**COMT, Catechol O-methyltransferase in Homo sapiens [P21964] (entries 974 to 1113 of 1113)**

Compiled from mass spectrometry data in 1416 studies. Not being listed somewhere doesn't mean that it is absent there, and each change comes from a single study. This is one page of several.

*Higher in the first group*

- human iPSC-derived endothelial cells vs human induced pluripotent stem cells; iPSC-derived endothelial cells (day 21) vs undifferentiated iPSCs: 5.9× (n=3)
- human induced pluripotent stem cells differentiated into keratinocytes in culture; day 17 of differentiation vs day 0: 7.5× (n=5)
- human KOLF2.1J iPSCs differentiated into neurons in culture; day 7 of neuronal differentiation vs undifferentiated iPSCs: 2.2× (n=5)
- human KOLF2.1J iPSCs differentiated into neurons in culture; day 10 of neuronal differentiation vs undifferentiated iPSCs: 2× (n=5)
- human KOLF2.1J iPSCs differentiated into neurons in culture; day 14 of neuronal differentiation vs undifferentiated iPSCs: 2.2× (n=5)
- human KOLF2.1J iPSCs differentiated into neurons in culture; day 21 of neuronal differentiation vs undifferentiated iPSCs: 2.3× (n=5)
- human KOLF2.1J iPSCs differentiated into neurons in culture; day 28 of neuronal differentiation vs undifferentiated iPSCs: 2.7× (n=5)
- human NGN3-inducible iPSC-derived neurons (NGN3m line) differentiated in culture; day 5 vs day 0 of doxycycline-induced NGN3 differentiation: 6.9× (n=3)
- human NGN3-inducible iPSC-derived neurons (NGN3m line) differentiated in culture; day 5 vs day 3 of doxycycline-induced NGN3 differentiation: 3.8× (n=3)
- human Ff-I01 iPSCs differentiated into hepatocyte-like cells in 2D culture; day 4 of differentiation vs day 0 iPSCs: 2.7× (n=2)
- human Ff-I01 iPSCs differentiated into hepatocyte-like cells in 2D culture; day 7 of differentiation vs day 0 iPSCs: 4× (n=3)
- human Ff-I01 iPSCs differentiated into hepatocyte-like cells in 2D culture; day 9 of differentiation vs day 0 iPSCs: 3.6× (n=3)
- human Ff-I01 iPSCs differentiated into hepatocyte-like cells in 2D culture; day 11 of differentiation vs day 0 iPSCs: 3.3× (n=3); this study has 3 more such comparisons
- human K562 cells with SNORD127 gene inactivated; PMA vs untreated, in SNORD127-inactivated cells: 1.7× (n=3)
- human imatinib-resistant ImR K562 cells transduced with shRNA; LIN28A shRNA knockdown vs scrambled shRNA: 1.4× (n=3)
- immortalized human KM155C25 skeletal muscle satellite cells; differentiation day 4 (96 h) vs proliferating myoblasts (day -1): 1.3× (n=3)
- RNA-crosslinked protein interphase (OOPS) from human KU812 cells; RUNX1 depletion vs control: 1.6× (n=3)
- human LNCaP prostate cancer cells vs human RWPE-1 benign prostate epithelial cells; LNCaP prostate cancer cells vs benign RWPE-1 cells, both in MEM: 4.8× (n=3)
- laser-microdissected cells from FFPE lymph node tissue of a patient with composite lymphoma; classical Hodgkin lymphoma cells vs germinal centre B cells: quantified only in cHL (n=4, technical repeats)
- monocyte-derived myeloid cells from healthy human blood donors vs monocytes from healthy human blood donors; M1 macrophages vs monocytes: 1.9× (n=3)
- human MDA-MB-231 triple-negative breast cancer cells; cisplatin-resistant vs cisplatin-sensitive: 2.1× (n=3)
- human MDA-MB-231 triple-negative breast cancer cells; cisplatin-resistant vs cisplatin-sensitive: quantified only in cisplatin resistant (n=3)
- human MDA-MB-231 breast cancer cells; palbociclib (7 days) vs DMSO, in serum-containing medium: 1.7× (n=2)
- human MDA-MB-231 breast cancer cells; palbociclib (7 days) vs DMSO, serum-free medium for the last 24 h: 1.7× (n=3)
- human MO3.13 oligodendroglial cell line; PMA vs untreated: 1.7× (n=3)
- human OMM2.5 uveal melanoma cells expressing Cas9 with a doxycycline-inducible CDS2 sgRNA; doxycycline-induced CDS2 knockout vs DMSO vehicle: 1.4× (n=3)
- pancreatic cells differentiated in vitro from human embryonic stem cell line HUES8; day 59 duct-like organoids vs day 13 pancreatic progenitors: 9.7× (n=3)
- human PC-3 prostate cancer cells; long-term zinc treatment vs untreated: 2.3× (n=3)
- human ReNcell neural stem cells differentiated into neurons; day 8 vs day 0 of neuronal induction, 2D culture: 2.1× (n=2)
- human ReNcell neural stem cells differentiated into neurons; day 18 vs day 0 of neuronal induction, 2D culture: 2.1× (n=2)
- human ReNcell neural stem cells differentiated into neurons; day 3 vs day 0 of neuronal induction, 3D culture: 1.4× (n=2)
- human ReNcell neural stem cells differentiated into neurons; day 8 vs day 0 of neuronal induction, 3D culture: 2.1× (n=2)
- human ReNcell neural stem cells differentiated into neurons; day 18 vs day 0 of neuronal induction, 3D culture: 2.3× (n=2)
- human SH-SY5Y neuroblastoma cells; differentiation for 10 days vs undifferentiated, wild type: 2.2× (n=3)
- human SK-MEL-2 melanoma cells; CDS2 knockout vs control sgRNA: 1.8× (n=4)
- patient-derived SU-DIPGXIII diffuse midline glioma cells; FB23-2 (8 µM, 24 h) vs DMSO: 1.6× (n=3)
- human SW620 colorectal adenocarcinoma cells vs human SW480 colorectal adenocarcinoma cells; SW620 vs SW480 cells: 1.8× (n=3)
- human SW620 colorectal adenocarcinoma cells; Pladienolide B (1.5 nM, 48 h) vs untreated: 1.3× (n=3)
- culture supernatant of human THP-1 cells; TNF plus cycloheximide (4 h) vs before treatment: 2× (n=4)
- human naive pluripotent stem cells differentiated in 2D culture toward trophectoderm; 2% DMSO vs N2B27 medium without DMSO: 1.6×
- human U937 promonocytic cells; DON plus prostratin vs untreated: 1.4× (n=3)
- human WaGa Merkel cell carcinoma cells; TA shRNA knockdown vs wild type (10 days): 1.6× (n=3)

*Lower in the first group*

- human 22Rv1 prostate cancer cells; long-term zinc treatment vs untreated: 1.6× (n=3)
- human A375 melanoma cells; CR-1-31-B (10 nM, 36 h) vs DMSO: 1.6× (n=4)
- engineered cardiac microtissues from human embryonic stem cell-derived cardiomyocytes and fibroblasts; hESC-macrophage engraftment vs no macrophages, day 3: 1.6× (n=7)
- human neocortex-derived neuroepithelial stem cell cultures; 90 days of differentiation vs undifferentiated stem cells: 1.9× (n=3)
- pan-cytokeratin-positive keratinocytes laser-microdissected from FFPE skin biopsies of people; toxic epidermal necrolysis vs healthy skin: 1.5× (n=5)
- human HCT116 colorectal cancer cells; CSC-enriched spheroids in serum-free 3D culture vs adherent parental cells in serum-containing medium: 1.6× (n=3)
- immature hepatocytes (day 16 of differentiation) derived from human embryonic stem cells; HNF4A DNA-binding domain deletion vs wild type, at day 16: 1.8× (n=4)
- 3D spheroids of primary human hepatocytes; serum-free substitute vs fetal bovine serum at seeding, 1 week culture: 2.2× (n=4)
- H9 human embryonic stem cells differentiating into induced neurons by NGN2 induction; day 1 vs day 0 of neuronal differentiation: 1.4× (n=2)
- H9 human embryonic stem cells differentiating into induced neurons by NGN2 induction; day 2 vs day 0 of neuronal differentiation: 2× (n=2)
- H9 human embryonic stem cells differentiating into induced neurons by NGN2 induction; day 4 vs day 0 of neuronal differentiation: 2.8× (n=2)
- H9 human embryonic stem cells differentiating into induced neurons by NGN2 induction; day 6 vs day 0 of neuronal differentiation: 5.3× (n=2); this study has 3 more such comparisons
- human iPSC-derived cells carrying doxycycline-inducible NGN2, cultured feeder-free; day 7 of neuronal induction vs undifferentiated iPSCs: 2.7× (n=3)
- human iPSC-derived cells carrying doxycycline-inducible NGN2, cultured feeder-free; day 14 of neuronal induction vs undifferentiated iPSCs: 2.1× (n=3)
- human induced pluripotent stem cells 201B7 vs human dermal fibroblasts HDF1388 in culture; iPSC 201B7 vs parental dermal fibroblasts: 9.4× (n=3)
- human induced pluripotent stem cells differentiated into keratinocytes in culture; passage 0 vs day 17 of differentiation: 1.6× (n=5)
- liver tissue from patients with hepatocellular carcinoma; hepatocellular carcinoma tumor vs adjacent non-tumor tissue: 3.9× (n=124)
- liver tissue of hepatocellular carcinoma patients; hepatocellular carcinoma tumor vs matched adjacent non-tumor tissue: 2.3× (n=8)
- formalin-fixed paraffin-embedded liver tissue from patients with hepatocellular carcinoma; lymphocyte-rich hepatocellular carcinoma vs adjacent normal tissue: 2.5× (n=13)
- immune cell-depleted cell pellets (tumor, hepatocyte and stromal cells) from liver tissue of patients with hepatocellular carcinoma; hepatocellular carcinoma tumor vs adjacent non-tumorous liver: 2.7× (n=29)
- RIPA-soluble protein fraction of human liver tissue; severe alcohol-related hepatitis vs healthy liver: 2.4× (n=11)
- RIPA-insoluble protein fraction of human liver tissue; severe alcohol-related hepatitis vs healthy liver: 3.4× (n=11)
- membrane proteins from human lung adenocarcinoma cell lines; CL1-5 cell line vs CL1-0 cell line: 2.7× (n=3)
- early-stage non-small cell lung cancer tumours; large cell neuroendocrine carcinoma vs adenocarcinoma: 1.4× (n=10)
- human MDA-MB-231 breast cancer cells vs human MCF-10A breast epithelial cells; MDA-MB-231 triple-negative breast cancer cells vs non-tumorigenic MCF-10A cells: 2.9× (n=9)
- neurons differentiated from human pluripotent stem cells; fragile X syndrome vs control: quantified only in Control (n=4)
- human PSN1 pancreatic cancer cells; JNJ-64619178 plus indisulam (96 h) vs DMSO: 1.5× (n=8)
- human induced pluripotent stem cell-derived retinal pigment epithelium monolayers; 48 h after enzymatic dissociation vs undissociated monolayer: 1.4× (n=3)
- human SKOV3-IP1 ovarian cancer cells; 500 nM decitabine vs untreated: 2.9× (n=3)
- sonicate fluid from arthroplasty components removed at revision surgery from people; periprosthetic joint infection vs non-infectious arthroplasty failure: 2.4× (n=24)
- urine of human adults; Crohn's disease vs healthy controls: 1.7× (n=50)

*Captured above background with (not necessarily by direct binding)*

- anti-FLAG pull-downs from human 293FT cells; FLAG-SPSB1 pull-down vs empty vector pull-down: 8.4× (n=4)
- anti-HA pull-downs from human A549 cells constitutively expressing HA-tagged proteins; HA-ATL3 pull-down vs HA tag alone, mock-infected: quantified only in ATL3 mock (n=4)
- anti-HA immunoprecipitates from human ARPE19 cells with doxycycline-inducible CLN3-HA; CLN3-HA pull-down in complete medium vs control pull-down: quantified only in CLN3 basal (n=3)
- anti-HA immunoprecipitates from human ARPE19 cells with doxycycline-inducible CLN3-HA; CLN3-HA pull-down under starvation vs control pull-down: quantified only in CLN3 starved (n=3)
- GFP pull-downs from human cultured epithelial cells; TXNDC15-GFP pull-down vs control IP: quantified only in TXNDC15-GFP IP (n=2)
- GFP-nanobody pull-downs from human endothelial cells expressing mEGFP-tagged proteins; mEGFP-STXBP5 VAMP-like domain pull-down vs mEGFP alone: 2.2× (n=3)
- neutravidin pull-downs of clicked probe-labeled proteins from human epithelial cancer cells; x-alk-TA probe with UV vs without UV: 4.2× (n=4)
- anti-V5 nanobody pull-downs from Toxoplasma gondii ME49-infected human foreskin fibroblasts; V5-MOSPD2 pull-down vs untagged control pull-down: quantified only in V5-MOSPD2 bait (n=2)
- anti-Strep pull-downs from human HEK293 Flp-In T-REx cells inducibly expressing SH-tagged bait; SH-SZT2 pull-down (starved) vs SH-GFP pull-down: 12× (n=6)
- probe-labelled, click-enriched proteins from human HEK293T cells overexpressing ZDHHC15; ZDHHC15(Y184G) vs wild-type ZDHHC15, both labelled with 20-cPr probe: 11× (n=4)
- probe-labelled, click-enriched proteins from human HEK293T cells overexpressing ZDHHC20; ZDHHC20(Y181G) vs wild-type ZDHHC20, both labelled with 18-Bz probe: 8.1× (n=4)
- anti-GFP pull-downs from human HEK293T cells transiently expressing split-Venus fragments; FAM134C homodimer pull-down vs Venus fragments alone: quantified only in FAM134C homodimer (n=3)
- anti-GFP BiCAP pull-downs from human HEK293T cells co-expressing V1 and V2 constructs; FAM134B BiCAP pull-down vs control vector pull-down: 2.5× (n=3)
- anti-GFP BiCAP pull-downs from human HEK293T cells co-expressing V1 and V2 constructs; FAM134B BiCAP pull-down vs control vector pull-down, both with Torin 1: 4.1× (n=3)
- pull-downs of SFB-tagged proteins from human HEK293T cells; SFB-FAM134B pull-down vs SFB-empty pull-down, both with non-targeting siRNA: 9.1× (n=3)
- streptavidin pull-downs of APEX2-biotinylated proteins from human HEK293T cells; lysosomal APEX2 (LAMP1) vs cytosolic APEX2 (NES): 2.6× (n=3)
- Af1521 macrodomain pull-downs from human HEK293T cells expressing YFP-PARP14 vs empty control-bead pull-downs from human HEK293T cells expressing YFP-PARP14; Af1521 beads vs empty beads, with wild-type PARP14 expressed: 2.4× (n=5, technical repeats)
- Af1521 macrodomain pull-downs from human HEK293T cells expressing YFP-PARP14 vs empty control-bead pull-downs from human HEK293T cells expressing YFP-PARP14; Af1521 beads vs empty beads, with macrodomain 1 mutant PARP14 expressed: 4× (n=5, technical repeats)
- anti-FLAG pull-downs from human HEK293T cells co-expressing FICD and PLD3; FICD-FLAG pull-down vs untagged FICD control: quantified only in FICD-FLAG bait (n=3)
- anti-FLAG pull-downs from human HEK293T cells; NUDT5-3xFlag pull-down vs untagged control pull-down: 2.3× (n=3, technical repeats)
- anti-His magnetic bead pull-downs from lysates of human Huh7 cells; His-VHHp62 pull-down vs beads without VHHp62: 4.3× (n=3)
- vioprolide A photoprobe pull-downs from human Jurkat cells; 1 µM vioprolide A photoprobe pull-down vs DMSO: 2.2× (n=3)
- anti-HSP27 immunoprecipitations from human LNCaP prostate cancer cells; HSP27 immunoprecipitation vs beads-only control: 2.2× (n=3)
- BAR pull-downs from human MCF7 cells; ERα BAR vs no-primary-antibody control: 3.4× (n=3)
- probe-labelled, click-enriched proteins from human MDA-MB-231 cells overexpressing ZDHHC20; ZDHHC20(Y181G) vs wild-type ZDHHC20, both labelled with 18-Bz probe: quantified only in Y181G mutant (n=4)
- probe-labelled, click-enriched proteins from human PANC-1 cells overexpressing ZDHHC20; ZDHHC20(Y181G) vs wild-type ZDHHC20, both labelled with 18-Bz probe: 72× (n=4)
- streptavidin-enriched proteins from human SJSA-1 cells photo-crosslinked with clickable probes; probe 1 vs Navtemadlin alone without probe: quantified only in Probe 1 (n=4)
- streptavidin-enriched proteins from human SJSA-1 cells photo-crosslinked with clickable probes; probe 2 vs Navtemadlin alone without probe: quantified only in Probe 2 (n=4)
- biotin-azide Neutravidin pull-downs of photo-crosslinked probe-labelled proteins from human SJSA-1 cells; OB-b3 probe (1 µM) vs null probe (20 µM): 5.8× (n=4)
- biotin-azide Neutravidin pull-downs of photo-crosslinked probe-labelled proteins from human SJSA-1 cells; OP-1 probe (10 µM) vs null probe (20 µM): 3.3× (n=4)
- biotin-azide Neutravidin pull-downs of photo-crosslinked probe-labelled proteins from human SJSA-1 cells; PP-2 probe (5 µM) vs null probe (20 µM): 7.1× (n=4)
- biotin-neutravidin enrichments of photo-crosslinked, clicked proteins from human SJSA-1 osteosarcoma cells; probe PP-2 vs parent compound without probe: 4.2× (n=4)
- anti-GFP pull-downs from human U2OS cells; GFP-VPS4a pull-down vs GFP control pull-down: quantified only in VPS4a bait (n=3)
- surface-biotinylated proteins from human U-87 MG glioblastoma cells; biotin-labelled surface pull-down vs no-biotin control: quantified only in U87 biotin (n=3)

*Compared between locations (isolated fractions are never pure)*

- Homo sapiens; embryonal carcinoma cells vs foreskin fibroblasts: 5× lower (n=3)
- archival FFPE triple-negative breast cancer tissue, laser-microdissected cellular neighborhoods; immune-enriched vs tumor-enriched cellular neighborhood: 1.8× higher (n=4)
- Homo sapiens CD4+ T cells; membrane/organelle fraction vs cytosol, resting cells: 2.9× higher (n=3)
- cortical brain tissue of healthy adult humans; isolated cerebral vessels vs bulk cortical tissue: 3.2× higher (n=4)
- conditioned medium of human DiFi colorectal cancer cells; exomeres vs extracellular vesicle pellet, 3D culture: 2.8× lower (n=3)
- conditioned medium of human DiFi colorectal cancer cells; supermeres vs extracellular vesicle pellet, 3D culture: 3.4× lower (n=3)
- Homo sapiens; embryonic stem cells vs foreskin fibroblasts: 14× lower (n=3)
- Homo sapiens; fibroblasts vs embryonic stem cells: 5.6× higher (n=3)
- laser-capture microdissected formalin-fixed lung tissue from humans; fibroblastic foci vs IPF alveoli: 2.3× lower (n=12)
- Homo sapiens; fibroblasts vs iPSCs: 4.6× higher (n=3)
- Homo sapiens; foreskin fibroblasts vs H9 embryonic stem cells: 2.9× higher (n=3)
- Homo sapiens; foreskin fibroblasts vs HS980 embryonic stem cells: 4.6× higher (n=3)
- Homo sapiens foreskin fibroblasts; nuclear vs cytoplasmic fraction, mock-infected: 6× lower (n=3)
- Homo sapiens plasma membrane; HBMEC/ciB vs hCMEC/D3 plasma membrane: 3× lower (n=3)
- Homo sapiens HEK293F cells; nuclear fraction vs cytoplasmic fraction: 10× lower (n=4)
- human HEK293T cells expressing cleavable epitope-tagged REEP5; microsomes vs cell lysate: 3.2× higher (n=3)
- human HEK293T cells expressing cleavable epitope-tagged SEC61b; microsomes vs cell lysate: 1.6× higher (n=3)
- Homo sapiens; HepG2 cells vs PH5CH hepatocytes: 4× higher (n=3)
- Homo sapiens; HT-29 cells vs iPSCs: 7.5× higher (n=3)
- Homo sapiens; HUVECs vs iPSCs: 9.8× higher (n=3)
- Homo sapiens; hiPS cells vs HEK293 cells, both carrying inducible KRAB-dCas9: 2.4× lower (n=3)
- Homo sapiens; KURAMOCHI vs OVSAHO cells: 1.9× higher (n=6)
- Homo sapiens; liver sinusoidal endothelial cells vs hepatocytes: 2.9× lower (n=3)
- Homo sapiens; MCF-7 vs HEK293 cells: 2.7× higher (n=3)
- extracellular vesicles from human MDA-MB-231 breast cancer cells; MoVes vs small EVs: 3.6× higher (n=3)
- Homo sapiens; PC3 vs 22RV1 cells, both vehicle controls in full medium: 3.9× lower (n=2)
- Homo sapiens; RKO cells vs iPSCs: 1.8× higher (n=3)
- Homo sapiens; SCC-25 cells vs HSC-6 cells: 1.9× lower (n=3)
- laser-microdissected formalin-fixed post-mortem human brain tissue; white matter vs cortex in control brain: 2.2× higher (n=3)

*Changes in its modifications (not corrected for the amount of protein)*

- K259 ubiquitylation (GlyGly on lysine) (P21964): left atrial appendage tissue of patients undergoing cardiac valve surgery; atrial fibrillation vs sinus rhythm: 1.7× lower (n=3)
- S131 phosphorylation (P21964): human OVCAR5 ovarian cancer cells; cisplatin for 24 h vs untreated, V5 control cells: 2× lower (n=4)
- S267 phosphorylation (P21964): human RPE-1 retinal pigment epithelial cells; kinase-dead DYRK1A(K188R)-SFB vs wild-type DYRK1A-SFB overexpression: 2.7× lower (n=4)
- S267 phosphorylation (P21964): human SW837 colorectal cancer cells; MRTX1257 (72 h) vs DMSO: 1.4× lower (n=4)